**CAD (Probable cinnamyl alcohol dehydrogenase) in Zea mays**

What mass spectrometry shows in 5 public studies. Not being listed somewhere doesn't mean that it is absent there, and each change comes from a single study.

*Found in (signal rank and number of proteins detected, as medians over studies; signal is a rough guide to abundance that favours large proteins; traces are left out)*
- root [#73 of 980 (2 studies, 23 to 120)]
- root (Zea mays with Herbaspirillum seropedicae) [#160 of 1000 (1 study)]

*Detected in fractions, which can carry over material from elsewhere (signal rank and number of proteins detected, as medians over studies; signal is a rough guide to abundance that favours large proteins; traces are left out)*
- root apoplast, apoplastic fluid [#100 of 1200 (1 study)]
- leaf, depleted of abundant proteins [#450 of 2100 (1 study)]